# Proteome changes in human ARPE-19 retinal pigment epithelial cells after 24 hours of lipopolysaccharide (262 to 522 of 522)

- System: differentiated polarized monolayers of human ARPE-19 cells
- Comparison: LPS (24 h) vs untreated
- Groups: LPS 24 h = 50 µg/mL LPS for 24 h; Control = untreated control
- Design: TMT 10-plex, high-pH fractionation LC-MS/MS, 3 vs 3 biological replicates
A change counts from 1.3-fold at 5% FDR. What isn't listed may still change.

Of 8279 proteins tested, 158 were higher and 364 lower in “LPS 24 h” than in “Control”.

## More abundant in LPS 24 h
- SLC25A32 – Solute carrier family 25 member 32 [1.3×, 3/3 agree]
- C12orf45 – NOP protein chaperone 1 [1.3×, 3/3 agree]
- POTEKP – Putative beta-actin-like protein 3 [1.3×, 3/3 agree]
- ALG2 – Alpha-1,3/1,6-mannosyltransferase ALG2 [1.3×, 3/3 agree]
- LMOD1 – Leiomodin-1 [1.3×, 3/3 agree]
- NOTCH2 – Neurogenic locus notch homolog protein 2 [1.3×, 3/3 agree]
- ABLIM3 – Actin-binding LIM protein 3 [1.3×, 3/3 agree]
- PRSS12 – Neurotrypsin [1.3×, 3/3 agree]
- MPV17L2 – Mpv17-like protein 2 [1.3×, 3/3 agree]
- SLC9A1 – Sodium/hydrogen exchanger 1 [1.3×, 3/3 agree]
- BLZF1 – Golgin-45 [1.3×, 3/3 agree]
- TULP3 – Tubby-related protein 3 [1.3×, 3/3 agree]
- SGPL1 – Sphingosine-1-phosphate lyase 1 [1.3×, 3/3 agree]
- LIMS1 – LIM and senescent cell antigen-like-containing domain protein 1 [1.3×, 3/3 agree]
- EIF1 – Eukaryotic translation initiation factor 1 [1.3×, 3/3 agree]
- ZNF2 – Zinc finger protein 2 [1.3×, 3/3 agree]
- RIOX2 – Ribosomal oxygenase 2 [1.3×, 3/3 agree]
- HMGCR – 3-hydroxy-3-methylglutaryl-coenzyme A reductase [1.3×, 3/3 agree]
- ARHGAP26 – Rho GTPase-activating protein 26 [1.3×, 3/3 agree]
- TMEM98 – Transmembrane protein 98 [1.3×, 3/3 agree]
- CACHD1 – VWFA and cache domain-containing protein 1 [1.3×, 3/3 agree]
- RAB33B – Ras-related protein Rab-33B [1.3×, 3/3 agree]
- ACSL3 – Fatty acid CoA ligase Acsl3 [1.3×, 3/3 agree]
- ITGB3 – Integrin beta-3 [1.3×, 3/3 agree]
- SEC62 – Translocation protein SEC62 [1.3×, 3/3 agree]
- UPP1 – Uridine phosphorylase 1 [1.3×, 3/3 agree]
- RTN4 – Reticulon-4 [1.3×, 3/3 agree]
- ZNF503 – Zinc finger protein 503 [1.3×, 3/3 agree]

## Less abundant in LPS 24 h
- DPY19L4 – Probable C-mannosyltransferase DPY19L4 [1.6×, 3/3 agree]
- CDCA8 – Borealin [1.6×, 3/3 agree]
- OXTR – Oxytocin receptor [1.6×, 3/3 agree]
- COQ5 – 2-methoxy-6-polyprenyl-1,4-benzoquinol methylase, mitochondrial [1.6×, 3/3 agree]
- GEM – GTP-binding protein GEM [1.6×, 3/3 agree]
- CD82 – CD82 antigen [1.6×, 3/3 agree]
- PRC1 – Protein regulator of cytokinesis 1 [1.6×, 3/3 agree]
- GGCX – Vitamin K-dependent gamma-carboxylase [1.6×, 3/3 agree]
- BCAM – Basal cell adhesion molecule [1.6×, 3/3 agree]
- CHAF1B – Chromatin assembly factor 1 subunit B [1.6×, 3/3 agree]
- MSMO1 – Methylsterol monooxygenase 1 [1.6×, 3/3 agree]
- NSUN4 – 5-cytosine rRNA methyltransferase NSUN4 [1.6×, 3/3 agree]
- KIF2C – Kinesin-like protein KIF2C [1.6×, 3/3 agree]
- EHD2 – EH domain-containing protein 2 [1.6×, 3/3 agree]
- TACC3 – Transforming acidic coiled-coil-containing protein 3 [1.6×, 3/3 agree]
- CD63 – CD63 antigen [1.6×, 3/3 agree]
- NKX3-1 – Homeobox protein Nkx-3.1 [1.6×, 3/3 agree]
- MRPS28 – Small ribosomal subunit protein bS1m [1.6×, 3/3 agree]
- OTX2 – Homeobox protein OTX2 [1.6×, 3/3 agree]
- NAV3 – Neuron navigator 3 [1.6×, 3/3 agree]
- FAM57A – Protein FAM57A [1.6×, 3/3 agree]
- CHAF1A – Chromatin assembly factor 1 subunit A [1.6×, 3/3 agree]
- ENDOG – Endonuclease G, mitochondrial [1.6×, 3/3 agree]
- SHCBP1 – SHC SH2 domain-binding protein 1 [1.6×, 3/3 agree]
- MRPL40 – Large ribosomal subunit protein mL40 [1.6×, 3/3 agree]
- KIFC1 – Kinesin-like protein KIFC1 [1.5×, 3/3 agree]
- NCAPH2 – Condensin-2 complex subunit H2 [1.5×, 3/3 agree]
- MINPP1 – Multiple inositol polyphosphate phosphatase 1 [1.5×, 3/3 agree]
- CDH11 – Cadherin-11 [1.5×, 3/3 agree]
- SPC24 – Kinetochore protein Spc24 [1.5×, 3/3 agree]
- DLGAP5 – Disks large-associated protein 5 [1.5×, 3/3 agree]
- SKA3 – Spindle and kinetochore-associated protein 3 [1.5×, 3/3 agree]
- RRM2 – Ribonucleoside-diphosphate reductase subunit M2 [1.5×, 3/3 agree]
- RNF13 – E3 ubiquitin-protein ligase RNF13 [1.5×, 3/3 agree]
- KIF23 – Kinesin-like protein KIF23 [1.5×, 3/3 agree]
- NCAPG2 – Condensin-2 complex subunit G2 [1.5×, 3/3 agree]
- EFNB3 – Ephrin-B3 [1.5×, 3/3 agree]
- LAMB3 – Laminin subunit beta-3 [1.5×, 3/3 agree]
- CIT – Citron Rho-interacting kinase [1.5×, 3/3 agree]
- TSPAN9 – Tetraspanin [1.5×, 3/3 agree]
- MT-CO1 – Cytochrome c oxidase subunit 1 [1.5×, 3/3 agree]
- MRPL53 – Large ribosomal subunit protein mL53 [1.5×, 3/3 agree]
- RRM1 – Ribonucleoside-diphosphate reductase large subunit [1.5×, 3/3 agree]
- SMC2 – Structural maintenance of chromosomes protein 2 [1.5×, 3/3 agree]
- SMC4 – Structural maintenance of chromosomes protein 4 [1.5×, 3/3 agree]
- TMEM101 – Transmembrane protein 101 [1.5×, 3/3 agree]
- LAYN – Layilin [1.5×, 3/3 agree]
- IGSF8 – Immunoglobulin superfamily member 8 [1.5×, 3/3 agree]
- MRPS24 – Small ribosomal subunit protein uS3m [1.5×, 3/3 agree]
- PKMYT1 – Membrane-associated tyrosine- and threonine-specific cdc2-inhibitory kinase [1.5×, 3/3 agree]
- MRPL49 – Large ribosomal subunit protein mL49 [1.5×, 3/3 agree]
- TM7SF3 – Transmembrane 7 superfamily member 3 [1.5×, 3/3 agree]
- DKK1 – Dickkopf-related protein 1 [1.5×, 3/3 agree]
- TOR4A – Torsin-4A [1.5×, 3/3 agree]
- CTNNAL1 – Alpha-catulin [1.5×, 3/3 agree]
- MRPL46 – Large ribosomal subunit protein mL46 [1.5×, 3/3 agree]
- SEMA5B – Semaphorin-5B [1.5×, 3/3 agree]
- TTK – Dual specificity protein kinase TTK [1.5×, 3/3 agree]
- INCENP – Inner centromere protein [1.5×, 3/3 agree]
- MASTL – Serine/threonine-protein kinase greatwall [1.5×, 3/3 agree]
- DTL – Denticleless protein homolog [1.5×, 3/3 agree]
- BPNT2 – Golgi-resident adenosine 3',5'-bisphosphate 3'-phosphatase [1.5×, 3/3 agree]
- COX7C – Cytochrome c oxidase subunit 7C, mitochondrial [1.5×, 3/3 agree]
- FZD2 – Frizzled-2 [1.5×, 3/3 agree]
- NCAPG – Condensin complex subunit 3 [1.5×, 3/3 agree]
- COQ3 – Ubiquinone biosynthesis O-methyltransferase, mitochondrial [1.5×, 3/3 agree]
- GJC1 – Gap junction gamma-1 protein [1.5×, 3/3 agree]
- PLXNB3 – Plexin-B3 [1.5×, 3/3 agree]
- PLEKHB1 – Pleckstrin homology domain-containing family B member 1 [1.5×, 3/3 agree]
- TXNDC16 – Thioredoxin domain-containing protein 16 [1.5×, 3/3 agree]
- MCM2 – DNA replication licensing factor MCM2 [1.5×, 3/3 agree]
- BHLHE41 – Class E basic helix-loop-helix protein 41 [1.5×, 3/3 agree]
- PNMA2 – Paraneoplastic antigen Ma2 [1.5×, 3/3 agree]
- CLN5 – Bis(monoacylglycero)phosphate synthase CLN5 [1.5×, 3/3 agree]
- MCM4 – DNA replication licensing factor MCM4 [1.5×, 3/3 agree]
- CYBA – Cytochrome b-245 light chain [1.5×, 3/3 agree]
- CGNL1 – Cingulin-like protein 1 [1.5×, 3/3 agree]
- HPSE – Heparanase [1.5×, 3/3 agree]
- CENPH – Centromere protein H [1.5×, 3/3 agree]
- NDUFC2 – NADH dehydrogenase [ubiquinone] 1 subunit C2 [1.4×, 3/3 agree]
- MCM6 – DNA replication licensing factor MCM6 [1.4×, 3/3 agree]
- CCDC127 – Coiled-coil domain-containing protein 127 [1.4×, 3/3 agree]
- GNPTG – N-acetylglucosamine-1-phosphotransferase subunit gamma [1.4×, 3/3 agree]
- FAM3C – Protein FAM3C [1.4×, 3/3 agree]
- ACO1 – Cytoplasmic aconitate hydratase [1.4×, 3/3 agree]
- GLUL – Glutamine synthetase [1.4×, 3/3 agree]
- DDR1 – Epithelial discoidin domain-containing receptor 1 [1.4×, 3/3 agree]
- GOLM1 – Golgi membrane protein 1 [1.4×, 3/3 agree]
- BDH1 – D-beta-hydroxybutyrate dehydrogenase, mitochondrial [1.4×, 3/3 agree]
- MCM7 – DNA replication licensing factor MCM7 [1.4×, 3/3 agree]
- COX7A2 – Cytochrome c oxidase subunit 7A2, mitochondrial [1.4×, 3/3 agree]
- CYP1B1 – Cytochrome P450 1B1 [1.4×, 3/3 agree]
- SIX3 – Homeobox protein SIX3 [1.4×, 3/3 agree]
- GJA1 – Gap junction alpha-1 protein [1.4×, 3/3 agree]
- MT-ND2 – NADH-ubiquinone oxidoreductase chain 2 [1.4×, 3/3 agree]
- KIF14 – Kinesin-like protein KIF14 [1.4×, 3/3 agree]
- GPRC5A – Retinoic acid-induced protein 3 [1.4×, 3/3 agree]
- MRPL10 – Large ribosomal subunit protein uL10m [1.4×, 3/3 agree]
- ATP5IF1 – ATPase inhibitor, mitochondrial [1.4×, 3/3 agree]
- FTL – Ferritin light chain [1.4×, 3/3 agree]
- PTOV1 – Prostate tumor-overexpressed gene 1 protein [1.4×, 3/3 agree]
- HMGCS1 – Hydroxymethylglutaryl-CoA synthase, cytoplasmic [1.4×, 3/3 agree]
- SIL1 – Nucleotide exchange factor SIL1 [1.4×, 3/3 agree]
- PDK2 – [Pyruvate dehydrogenase (acetyl-transferring)] kinase isozyme 2, mitochondrial [1.4×, 3/3 agree]
- IFNAR1 – Interferon alpha/beta receptor 1 [1.4×, 3/3 agree]
- MAD2L1 – Mitotic spindle assembly checkpoint protein MAD2A [1.4×, 3/3 agree]
- COA5 – Cytochrome c oxidase assembly factor 5 [1.4×, 3/3 agree]
- PAM – Peptidyl-glycine alpha-amidating monooxygenase [1.4×, 3/3 agree]
- HGSNAT – Heparan-alpha-glucosaminide N-acetyltransferase [1.4×, 3/3 agree]
- DAP3 – Small ribosomal subunit protein mS29 [1.4×, 3/3 agree]
- COL6A1 – Collagen alpha-1(VI) chain [1.4×, 3/3 agree]
- ARL4C – ADP-ribosylation factor-like protein 4C [1.4×, 3/3 agree]
- MRPL1 – Large ribosomal subunit protein uL1m [1.4×, 3/3 agree]
- NDUFA3 – NADH dehydrogenase [ubiquinone] 1 alpha subcomplex subunit 3 [1.4×, 3/3 agree]
- KIF15 – Kinesin-like protein KIF15 [1.4×, 3/3 agree]
- NDUFC1 – NADH dehydrogenase [ubiquinone] 1 subunit C1, mitochondrial [1.4×, 3/3 agree]
- HK2 – Hexokinase-2 [1.4×, 3/3 agree]
- SCARA3 – Scavenger receptor class A member 3 [1.4×, 3/3 agree]
- OXA1L – Mitochondrial inner membrane protein OXA1L [1.4×, 3/3 agree]
- GPR155 – Lysosomal cholesterol signaling protein [1.4×, 3/3 agree]
- ZNF608 – Zinc finger protein 608 [1.4×, 3/3 agree]
- ITM2B – Integral membrane protein 2B [1.4×, 3/3 agree]
- FZD1 – Frizzled-1 [1.4×, 3/3 agree]
- MALSU1 – Mitochondrial assembly of ribosomal large subunit protein 1 [1.4×, 3/3 agree]
- PROS1 – Vitamin K-dependent protein S [1.4×, 3/3 agree]
- FDFT1 – Squalene synthase [1.4×, 3/3 agree]
- SDR39U1 – Epimerase family protein SDR39U1 [1.4×, 3/3 agree]
- MT-CO2 – Cytochrome c oxidase subunit 2 [1.4×, 3/3 agree]
- NDUFA7 – NADH dehydrogenase [ubiquinone] 1 alpha subcomplex subunit 7 [1.4×, 3/3 agree]
- MT-ATP8 – ATP synthase F(0) complex subunit 8 [1.4×, 3/3 agree]
- NCAPD2 – Condensin complex subunit 1 [1.4×, 3/3 agree]
- CHST14 – Carbohydrate sulfotransferase 14 [1.4×, 3/3 agree]
- PTGFRN – Prostaglandin F2 receptor negative regulator [1.4×, 3/3 agree]
- C14orf2 – 6.8 kDa mitochondrial proteolipid [1.4×, 3/3 agree]
- RHBDD2 – Rhomboid domain-containing protein 2 [1.4×, 3/3 agree]
- SMAD3 – Mothers against decapentaplegic homolog 3 [1.4×, 3/3 agree]
- KIAA1524 – Protein CIP2A [1.4×, 3/3 agree]
- UQCC1 – Ubiquinol-cytochrome c reductase complex assembly factor 1 [1.4×, 3/3 agree]
- OLFML2A – Olfactomedin-like protein 2A [1.4×, 3/3 agree]
- CMC1 – COX assembly mitochondrial protein homolog [1.4×, 3/3 agree]
- OSGEPL1 – tRNA N6-adenosine threonylcarbamoyltransferase, mitochondrial [1.4×, 3/3 agree]
- MCRIP2 – MAPK regulated corepressor interacting protein 2 [1.4×, 3/3 agree]
- BMP6 – Bone morphogenetic protein 6 [1.4×, 3/3 agree]
- NDRG4 – Protein NDRG4 [1.4×, 3/3 agree]
- LIG1 – DNA ligase 1 [1.4×, 3/3 agree]
- DPYD – Dihydropyrimidine dehydrogenase [NADP(+)] [1.4×, 3/3 agree]
- WDHD1 – WD repeat and HMG-box DNA-binding protein 1 [1.4×, 3/3 agree]
- MRPS26 – Small ribosomal subunit protein mS26 [1.4×, 3/3 agree]
- APOBEC3B – DNA dC->dU-editing enzyme APOBEC-3B [1.4×, 3/3 agree]
- RMI1 – RecQ-mediated genome instability protein 1 [1.4×, 3/3 agree]
- UBE2S – Ubiquitin-conjugating enzyme E2 S [1.4×, 3/3 agree]
- SLC44A1 – Choline transporter-like protein 1 [1.4×, 3/3 agree]
- SAP30 – Histone deacetylase complex subunit SAP30 [1.4×, 3/3 agree]
- PEG10 – Retrotransposon-derived protein PEG10 [1.4×, 3/3 agree]
- MCM3 – DNA replication licensing factor MCM3 [1.4×, 3/3 agree]
- STMN1 – Stathmin [1.4×, 3/3 agree]
- COA7 – Cytochrome c oxidase assembly factor 7 [1.4×, 3/3 agree]
- COX5B – Cytochrome c oxidase subunit 5B, mitochondrial [1.4×, 3/3 agree]
- REEP2 – Receptor expression-enhancing protein 2 [1.4×, 3/3 agree]
- SDHD – Succinate dehydrogenase [ubiquinone] cytochrome b small subunit, mitochondrial [1.3×, 3/3 agree]
- OMA1 – Metalloendopeptidase OMA1, mitochondrial [1.3×, 3/3 agree]
- NOX4 – NADPH oxidase 4 [1.3×, 3/3 agree]
- RNF24 – RING finger protein 24 [1.3×, 3/3 agree]
- MT-ND4 – NADH-ubiquinone oxidoreductase chain 4 [1.3×, 3/3 agree]
- ACSL4 – Long-chain-fatty-acid--CoA ligase 4 [1.3×, 3/3 agree]
- PRIM1 – DNA primase small subunit [1.3×, 3/3 agree]
- SDCBP – Syndecan binding protein (Syntenin), isoform CRA_a [1.3×, 3/3 agree]
- COX6C – Cytochrome c oxidase subunit 6C [1.3×, 3/3 agree]
- NUSAP1 – Nucleolar and spindle-associated protein 1 [1.3×, 3/3 agree]
- NCAPH – Condensin complex subunit 2 [1.3×, 3/3 agree]
- CENPI – Centromere protein I [1.3×, 3/3 agree]
- UHRF1 – E3 ubiquitin-protein ligase UHRF1 [1.3×, 3/3 agree]
- MT-ND1 – NADH-ubiquinone oxidoreductase chain 1 [1.3×, 3/3 agree]
- SLBP – Histone RNA hairpin-binding protein [1.3×, 3/3 agree]
- LRIG1 – Leucine-rich repeats and immunoglobulin-like domains protein 1 [1.3×, 3/3 agree]
- GOLIM4 – Golgi integral membrane protein 4 [1.3×, 3/3 agree]
- BCO2 – Carotenoid-cleaving dioxygenase, mitochondrial [1.3×, 3/3 agree]
- UQCRQ – Cytochrome b-c1 complex subunit 8 [1.3×, 3/3 agree]
- DCBLD2 – Discoidin, CUB and LCCL domain-containing protein 2 [1.3×, 3/3 agree]
- CTSF – Cathepsin F [1.3×, 3/3 agree]
- FAM111A – Serine protease FAM111A [1.3×, 3/3 agree]
- MRPS17 – 28S ribosomal protein S17, mitochondrial [1.3×, 3/3 agree]
- RARRES2 – Retinoic acid receptor responder protein 2 [1.3×, 3/3 agree]
- TRIAP1 – TP53-regulated inhibitor of apoptosis 1 [1.3×, 3/3 agree]
- TMBIM6 – Bax inhibitor 1 [1.3×, 3/3 agree]
- NUDT1 – Oxidized purine nucleoside triphosphate hydrolase [1.3×, 3/3 agree]
- MAB21L1 – Putative nucleotidyltransferase MAB21L1 [1.3×, 3/3 agree]
- NDUFS4 – NADH dehydrogenase [ubiquinone] iron-sulfur protein 4, mitochondrial [1.3×, 3/3 agree]
- TIMM21 – Mitochondrial import inner membrane translocase subunit Tim21 [1.3×, 3/3 agree]
- WEE1 – Wee1-like protein kinase [1.3×, 3/3 agree]
- SORL1 – Sortilin-related receptor [1.3×, 3/3 agree]
- SPAG5 – Sperm-associated antigen 5 [1.3×, 3/3 agree]
- TMEM126B – Complex I assembly factor TMEM126B, mitochondrial [1.3×, 3/3 agree]
- FKBP8 – Peptidyl-prolyl cis-trans isomerase FKBP8 [1.3×, 3/3 agree]
- TMEM59 – Transmembrane protein 59 [1.3×, 3/3 agree]
- TMX2 – Thioredoxin-related transmembrane protein 2 [1.3×, 3/3 agree]
- ADGRA3 – Adhesion G protein-coupled receptor A3 [1.3×, 3/3 agree]
- NDUFA12 – NADH dehydrogenase [ubiquinone] 1 alpha subcomplex subunit 12 [1.3×, 3/3 agree]
- NR3C2 – Mineralocorticoid receptor [1.3×, 3/3 agree]
- PRORP – Mitochondrial ribonuclease P catalytic subunit [1.3×, 3/3 agree]
- PDK3 – [Pyruvate dehydrogenase (acetyl-transferring)] kinase isozyme 3, mitochondrial [1.3×, 3/3 agree]
- FAM46A – Family with sequence similarity 46, member A, isoform CRA_a [1.3×, 3/3 agree]
- MMP15 – Matrix metalloproteinase-15 [1.3×, 3/3 agree]
- MICOS13 – MICOS complex subunit MIC13 [1.3×, 3/3 agree]
- COL11A1 – Collagen alpha-1(XI) chain [1.3×, 3/3 agree]
- NSD2 – Histone-lysine N-methyltransferase NSD2 [1.3×, 3/3 agree]
- MCM5 – DNA replication licensing factor MCM5 [1.3×, 3/3 agree]
- BLM – RecQ-like DNA helicase BLM [1.3×, 3/3 agree]
- PHLDA1 – Pleckstrin homology-like domain family A member 1 [1.3×, 3/3 agree]
- PCNP – PEST proteolytic signal-containing nuclear protein [1.3×, 3/3 agree]
- HIVEP2 – Transcription factor HIVEP2 [1.3×, 3/3 agree]
- SLC17A5 – Sialin [1.3×, 3/3 agree]
- PCDHGC5 – Protocadherin gamma-C5 [1.3×, 3/3 agree]
- KPNA2 – Importin subunit alpha-1 [1.3×, 3/3 agree]
- NDUFB3 – NADH dehydrogenase [ubiquinone] 1 beta subcomplex subunit 3 [1.3×, 3/3 agree]
- TUFM – Elongation factor Tu, mitochondrial [1.3×, 3/3 agree]
- FYCO1 – FYVE and coiled-coil domain-containing protein 1 [1.3×, 3/3 agree]
- UQCRFS1 – Cytochrome b-c1 complex subunit Rieske, mitochondrial [1.3×, 3/3 agree]
- C19orf53 – Leydig cell tumor 10 kDa protein homolog [1.3×, 3/3 agree]
- MT-ATP6 – ATP synthase F(0) complex subunit a [1.3×, 3/3 agree]
- DNMT1 – DNA (cytosine-5)-methyltransferase 1 [1.3×, 3/3 agree]
- UQCC4 – Ubiquinol-cytochrome c reductase complex assembly factor 4 [1.3×, 3/3 agree]
- POLA1 – DNA polymerase [1.3×, 3/3 agree]
- ANKRD12 – Ankyrin repeat domain-containing protein 12 [1.3×, 3/3 agree]
- NTNG1 – Netrin-G1 [1.3×, 3/3 agree]
- LMBR1L – Protein LMBR1L [1.3×, 3/3 agree]
- MANEAL – Glycoprotein endo-alpha-1,2-mannosidase-like protein [1.3×, 3/3 agree]
- SECISBP2L – Selenocysteine insertion sequence-binding protein 2-like [1.3×, 3/3 agree]
- CHDH – Choline dehydrogenase, mitochondrial [1.3×, 3/3 agree]
- PRIM2 – DNA primase large subunit [1.3×, 3/3 agree]
- NACC2 – Nucleus accumbens-associated protein 2 [1.3×, 3/3 agree]
- NDUFB1 – NADH dehydrogenase [ubiquinone] 1 beta subcomplex subunit 1 [1.3×, 3/3 agree]
- RELN – Reelin [1.3×, 3/3 agree]